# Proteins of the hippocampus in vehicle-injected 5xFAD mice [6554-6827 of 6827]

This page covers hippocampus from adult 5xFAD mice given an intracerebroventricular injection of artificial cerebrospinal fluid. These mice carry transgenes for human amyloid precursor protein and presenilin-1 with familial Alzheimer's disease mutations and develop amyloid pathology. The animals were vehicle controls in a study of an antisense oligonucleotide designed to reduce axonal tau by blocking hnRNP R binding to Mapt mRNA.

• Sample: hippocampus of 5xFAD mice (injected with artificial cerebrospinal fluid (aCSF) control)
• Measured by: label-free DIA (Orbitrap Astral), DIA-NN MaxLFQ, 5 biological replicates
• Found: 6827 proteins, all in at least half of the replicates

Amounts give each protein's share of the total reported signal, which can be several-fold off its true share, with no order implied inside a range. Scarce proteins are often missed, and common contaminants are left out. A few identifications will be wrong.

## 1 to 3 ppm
gene_name	description
A430005L14Rik	RIKEN cDNA A430005L14 gene
Aamp	Angio-associated migratory protein
Aar2	Protein AAR2 homolog
Abhd5	1-acylglycerol-3-phosphate O-acyltransferase ABHD5
Afm	Afamin
Aldh16a1	Aldehyde dehydrogenase family 16 member A1
Aldh1a7	Aldehyde dehydrogenase, cytosolic 1
Apba1	Amyloid-beta A4 precursor protein-binding family A member 1
Apc2	Adenomatous polyposis coli protein 2
Arih2	E3 ubiquitin-protein ligase ARIH2
Asphd1	Aspartate beta-hydroxylase domain-containing protein 1
Atp13a5	Probable cation-transporting ATPase 13A5
Atxn3	Ataxin-3
Cad	Multifunctional protein CAD
Ccl6	C-C motif chemokine 6
Cd300lf	CMRF35-like molecule 1
Cd5l	CD5 antigen-like
Cdk6	Cyclin-dependent kinase 6
Cep131	Centrosomal protein of 131 kDa
Cetn4	Centrin-4
Chlsn	Cholesin
Chn2	Chimaerin
Chrm2	Muscarinic acetylcholine receptor M2
Chst14	Carbohydrate sulfotransferase 14
Cisd3	CDGSH iron-sulfur domain-containing protein 3, mitochondrial
Cln3	Battenin
Cnot8	CCR4-NOT transcription complex subunit 8
Col15a1	Collagen alpha-1(XV) chain
Crb2	Protein crumbs homolog 2
Ctla2a	Protein CTLA-2-alpha
Cxcl10	C-X-C motif chemokine 10
Cyp4f13	Cytochrome P450 CYP4F13
D630003M21Rik	RIKEN cDNA D630003M21 gene
Dgcr2	Integral membrane protein DGCR2/IDD
Dleu7	Leukemia-associated protein 7 homolog
Dnaaf2	Protein kintoun
Dnah9	Dynein, axonemal, heavy chain 9
E9Q0B3	Uncharacterized membrane protein C3orf80 homolog
Ecel1	Endothelin-converting enzyme-like 1
Eif2ak2	Interferon-induced, double-stranded RNA-activated protein kinase
Eloa	Elongin-A
Ergic2	Endoplasmic reticulum-Golgi intermediate compartment protein 2
Fam110b	Protein FAM110B
Fam135b	Protein FAM135B
Fcgr4	Low affinity immunoglobulin gamma Fc region receptor III-A
Fgl2	Fibroleukin
Foxo6/Foxo1	Forkhead box protein O6
Gas7	Growth arrest-specific protein 7
Gcnt2	Glucosaminyl (N-acetyl) transferase 2, I-branching enzyme
Ghdc	GH3 domain-containing protein
Gnl1	Guanine nucleotide-binding protein-like 1
Gpc6	Glypican-6
Gpr137b	Integral membrane protein GPR137B
Gpr151	G-protein coupled receptor 151 protein
Gprasp2	G-protein coupled receptor-associated sorting protein 2
Gpx3	Glutathione peroxidase 3
H2-T23	H-2 class I histocompatibility antigen, D-37 alpha chain
Hspb6	Heat shock protein beta-6
Igfbp7	Insulin-like growth factor-binding protein 7
Igkv8-19	Immunoglobulin kappa variable 8-19
Igkv8-24	Immunoglobulin kappa chain variable 8-24
Igsf6	Immunoglobulin superfamily member 6
Ikbkb	Inhibitor of nuclear factor kappa-B kinase subunit beta
Il17ra	Interleukin-17 receptor A
Il1r1	Interleukin-1 receptor type 1
Impdh1	Inosine-5'-monophosphate dehydrogenase 1
Ints2	Integrator complex subunit 2
Ints6	Integrator complex subunit 6
Ipp	Actin-binding protein IPP
Jcad	Junctional cadherin 5-associated protein
Jmjd8	JmjC domain-containing protein 8
Kcnh1	Voltage-gated delayed rectifier potassium channel KCNH1
Kcnh7	Voltage-gated inwardly rectifying potassium channel KCNH7
Kcnj9	G protein-activated inward rectifier potassium channel 3
Kctd14	Potassium channel tetramerisation domain containing 14
Kdm3a	Lysine-specific demethylase 3A
Klhl4	Kelch-like 4
Klkb1	Plasma kallikrein
Lgals8	Galectin-8
Lima1	LIM domain and actin-binding protein 1
Lin54	Protein lin-54 homolog
Lipo3	Lipase
Lonp2	Lon protease homolog 2, peroxisomal
Lrrc24	Leucine-rich repeat-containing protein 24
Lrrc41	Leucine-rich repeat-containing protein 41
Lrrc58	Leucine-rich repeat-containing protein 58
Lrrfip1	Leucine-rich repeat flightless-interacting protein 1
Map4k5	Mitogen-activated protein kinase kinase kinase kinase 5
Mapk7	Mitogen-activated protein kinase 7
Masp1	Mannan-binding lectin serine protease 1
Mcc	Mutated in colorectal cancers
Mccc2	Methylcrotonoyl-CoA carboxylase beta chain, mitochondrial
Mcemp1	Mast cell-expressed membrane protein 1
Mctp1	Multiple C2 and transmembrane domain-containing protein 1
Mettl2	tRNA N(3)-cytidine methyltransferase METTL2
Mfsd1	Lysosomal dipeptide transporter MFSD1
Mgam	Maltase-glucoamylase
Moxd1	DBH-like monooxygenase protein 1
Mrpl40	Large ribosomal subunit protein mL40
Mrpl47	Large ribosomal subunit protein uL29m
Mustn1	Musculoskeletal embryonic nuclear protein 1
Naa38	N-alpha-acetyltransferase 38, NatC auxiliary subunit
Naaladl2	N-acetylated alpha-linked acidic dipeptidase-like 2
Nbn	Nibrin
Nck2	Cytoplasmic protein NCK2
Nfib	Nuclear factor 1 B-type
Nfrkb	Nuclear factor related to kappa-B-binding protein
Nmi	N-myc-interactor
Npr2	Atrial natriuretic peptide receptor 2
Nt5e	5'-nucleotidase
Ogn	Mimecan
P10404	MLV-related proviral Env polyprotein
P4ha2	Prolyl 4-hydroxylase subunit alpha-2
Paqr7	Membrane progestin receptor alpha
Pcdhga9	Protocadherin gamma A9
Pde4b	Phosphodiesterase
Pex6	Peroxisomal ATPase PEX6
Phactr1	Phosphatase and actin regulator 1
Pias2	E3 SUMO-protein ligase PIAS2
Pick1	PRKCA-binding protein
Plin2	Perilipin-2
Pomgnt1	Protein O-linked-mannose beta-1,2-N-acetylglucosaminyltransferase 1
Ppp1r12b	Protein phosphatase 1 regulatory subunit 12B
Prpf4	U4/U6 small nuclear ribonucleoprotein Prp4
Ptbp3	Polypyrimidine tract-binding protein 3
Ptpn18	Tyrosine-protein phosphatase non-receptor type 18
Pus7l	Pseudouridylate synthase PUS7L
Pym1	Partner of Y14 and mago
Q9CWB7	Glutaredoxin-like protein C5orf63 homolog
Rab11a	Ras-related protein Rab-11A
Rapgef6	Rap guanine nucleotide exchange factor (GEF) 6
Rbbp6	E3 ubiquitin-protein ligase RBBP6
Rbfox3	RNA binding protein fox-1 homolog 3
Rbm8a	RNA-binding protein 8A
Rfesd	Rieske domain-containing protein
Rmnd5a	E3 ubiquitin-protein ligase RMND5A
Rnf112	RING finger protein 112
Rpl18	Large ribosomal subunit protein eL18
Rpp25	Ribonuclease P protein subunit p25
Rps11	Small ribosomal subunit protein uS17
Rrm2	Ribonucleoside-diphosphate reductase subunit M2
Rsad2	S-adenosylmethionine-dependent nucleotide dehydratase RSAD2
Rsf1	Remodeling and spacing factor 1
Rtf2	Replication termination factor 2
Rtkn	Rhotekin
Saa4	Serum amyloid A-4 protein
Sbf1	Myotubularin-related protein 5
Scaf11	SR-related CTD-associated factor 11
Setd1a	Histone-lysine N-methyltransferase SETD1A
Sh3bp5l	SH3 domain-binding protein 5-like
Shd	SH2 domain-containing adapter protein D
Sidt2	SID1 transmembrane family member 2
Slc12a7	Solute carrier family 12 member 7
Slc1a6	Excitatory amino acid transporter 4
Slc25a45	Solute carrier family 25 member 45
Slc7a6	Y+L amino acid transporter 2
Smcr8	Guanine nucleotide exchange protein SMCR8
Snrpd1	Small nuclear ribonucleoprotein Sm D1
Snrpf	Small nuclear ribonucleoprotein F
Spry3	Protein sprouty homolog 3
Srebf1	Sterol regulatory element-binding protein 1
Srek1	Splicing regulatory glutamine/lysine-rich protein 1
Stau1	Double-stranded RNA-binding protein Staufen homolog 1
Stk38	Serine/threonine-protein kinase 38
Sult1a1	Sulfotransferase 1A1
Syk	Tyrosine-protein kinase SYK
Synpo2	Synaptopodin-2
Taf5l	TAF5-like RNA polymerase II p300/CBP-associated factor-associated factor 65 kDa subunit 5L
Tbr1	T-box brain protein 1
Tdrd7	Tudor domain-containing protein 7
Tgfb2	Transforming growth factor beta-2 proprotein
Tiam1	Rho guanine nucleotide exchange factor TIAM1
Tlr9	Toll-like receptor 9
Tm6sf1	Transmembrane 6 superfamily member 1
Tmem145	Transmembrane protein 145
Tmem176b	Transmembrane protein 176B
Tmem62	Transmembrane protein 62
Tnfaip2	Tumor necrosis factor alpha-induced protein 2
Tpbgl	Trophoblast glycoprotein-like
Tpr	Nucleoprotein TPR
Trappc2	Trafficking protein particle complex subunit 2
Trarg1	Trafficking regulator of GLUT4 1
Trmt6	tRNA (adenine(58)-N(1))-methyltransferase non-catalytic subunit TRM6
Tti1	TELO2-interacting protein 1 homolog
Ubtf	Nucleolar transcription factor 1
Ust	Uronyl 2-sulfotransferase
Vars2	Valine--tRNA ligase, mitochondrial
Whrn	Whirlin
Ypel5	Protein yippee-like 5
Ythdf2	YTH domain-containing family protein 2
Zc3h18	Zinc finger CCCH domain-containing protein 18
Zmym4	Zinc finger MYM-type protein 4

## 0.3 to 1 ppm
symbol	protein_name
Ankrd50	Ankyrin repeat domain 50
Antxr2	Anthrax toxin receptor 2
Apobr	Apolipoprotein B receptor
Apoc3	Apolipoprotein C-III
Arhgap27	Rho GTPase-activating protein 27
Bccip	BRCA2 and CDKN1A-interacting protein
Bgn	Biglycan
C1ra	Complement C1r-A subcomponent
Camk1g	Calcium/calmodulin-dependent protein kinase type 1G
Cckbr	Gastrin/cholecystokinin type B receptor
Cdh6	Cadherin-6
Cdk11b	Cyclin-dependent kinase 11B
Ceacam2	Cell adhesion molecule CEACAM2
Cldn3	Claudin-3
Clpb	Mitochondrial disaggregase
Col6a2	Collagen alpha-2(VI) chain
Cox19	Cytochrome c oxidase assembly protein COX19
Csf1	Macrophage colony-stimulating factor 1
Ctif	CBP80/20-dependent translation initiation factor
Dalrd3	DALR anticodon-binding domain-containing protein 3
Dcp1b	mRNA-decapping enzyme 1B
Dock7	Dedicator of cytokinesis protein 7
Dolk	Dolichol kinase
Ehbp1l1	EH domain-binding protein 1-like protein 1
Erh	Enhancer of rudimentary homolog
Exosc10	Exosome complex component 10
Garnl3	GTPase-activating Rap/Ran-GAP domain-like protein 3
Gprasp1	G-protein coupled receptor-associated sorting protein 1
Grpel2	GrpE protein homolog 2, mitochondrial
Hexd	Hexosaminidase D
Hif1an	Hypoxia-inducible factor 1-alpha inhibitor
Ifitm2	Interferon-induced transmembrane protein 2
Igfbp2	Insulin-like growth factor-binding protein 2
Iglc1	Immunoglobulin lambda constant 1
Inpp5b	Type II inositol 1,4,5-trisphosphate 5-phosphatase
Isg20	Interferon-stimulated gene 20 kDa protein
Jun	Transcription factor Jun
Kcnn2	Small conductance calcium-activated potassium channel protein 2
Klhl22	Kelch-like protein 22
Kng2	HMW kininogen-II
Lilrb4a	Leukocyte immunoglobulin-like receptor subfamily B member 4A
Limd1	LIM domain-containing protein 1
Manea	Glycoprotein endo-alpha-1,2-mannosidase
Mb	Myoglobin
Mrps21	Small ribosomal subunit protein bS21m
Mtmr6	Phosphatidylinositol-3,5-bisphosphate 3-phosphatase MTMR6
Nes	Nestin
Nup210	Nuclear pore membrane glycoprotein 210
Oas1a	2'-5'-oligoadenylate synthase 1A
Obp1b	Odorant-binding protein 1b
Pawr	PRKC apoptosis WT1 regulator protein
Pbld2	Phenazine biosynthesis-like domain-containing protein 2
Pbx3	Pre-B-cell leukemia transcription factor 3
Pou2f2	POU domain, class 2, transcription factor 2
Ppp1r17	Protein phosphatase 1 regulatory subunit 17
Ptpn3	Tyrosine-protein phosphatase non-receptor type 3
Rac2	Ras-related C3 botulinum toxin substrate 2
Rbks	Ribokinase
Rps17	Small ribosomal subunit protein eS17
Rps7	Small ribosomal subunit protein eS7
Scara3	Scavenger receptor class A member 3
Sdc2	Syndecan-2
Sgk3	Serine/threonine-protein kinase Sgk3
Shroom1	Protein Shroom1
Sipa1l1	Signal-induced proliferation-associated 1-like protein 1
Slc22a15	Solute carrier family 22 member 15
Slc26a1	Sulfate anion transporter 1
Sp110	Sp110 nuclear body protein
Spn	Leukosialin
Ss18l1	Calcium-responsive transactivator
Taok1	Serine/threonine-protein kinase TAO1
Tbc1d2b	TBC1 domain family member 2B
Tfe3	Transcription factor E3
Thra	Thyroid hormone receptor alpha
Trappc6a	Trafficking protein particle complex subunit 6A
Tulp4	Tubby-related protein 4
Txndc16	Thioredoxin domain-containing protein 16
Unc13d	Protein unc-13 homolog D
Wdr81	WD repeat-containing protein 81
Zdhhc13	Palmitoyltransferase ZDHHC13
Zranb2	Zinc finger Ran-binding domain-containing protein 2

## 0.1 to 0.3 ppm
gene	name
Bclaf1	Bcl-2-associated transcription factor 1